**Oryza sativa Os05g0549000 (Os05g0549000 protein)**

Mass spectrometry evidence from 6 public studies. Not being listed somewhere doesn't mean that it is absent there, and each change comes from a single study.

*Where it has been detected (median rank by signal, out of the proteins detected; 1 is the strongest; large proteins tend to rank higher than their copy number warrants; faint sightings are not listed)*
• leaf	#2400 of 7500 (3 studies, 2100 to 2900)
• seed	#2600 of 6000 (1 study)
• shoot (Oryza sativa with Rhizoctonia solani)	#2300 of 4300 (1 study)
• shoot	#2600 of 4300 (1 study)
• seedling	#2800 of 4200 (1 study)

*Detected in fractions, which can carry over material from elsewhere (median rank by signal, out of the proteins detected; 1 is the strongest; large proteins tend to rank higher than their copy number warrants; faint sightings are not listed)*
• shoot, extracellular vesicles (Oryza sativa with Rhizoctonia solani)	#530 of 3300 (1 study)
• shoot, extracellular vesicles	#600 of 3900 (1 study)
• etiolated seedling, plasma membrane	#440 of 1500 (1 study)